**GDF2, Growth/differentiation factor 2, Homo sapiens [Q9UK05]**

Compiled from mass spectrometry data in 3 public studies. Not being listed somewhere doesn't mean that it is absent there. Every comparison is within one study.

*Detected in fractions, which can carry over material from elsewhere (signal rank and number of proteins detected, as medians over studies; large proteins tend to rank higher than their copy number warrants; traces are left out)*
brain microvascular endothelial cells, extracellular vesicles; rank 55 of 1500 (1 study)
iPSC-derived cardiomyocytes, culture medium; rank 420 of 1500 (1 study)

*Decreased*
serum starvation (0.01% FBS, 1 day) vs complete medium [proliferative early-passage human IMR90 lung fibroblasts]: 2.3× (n=3)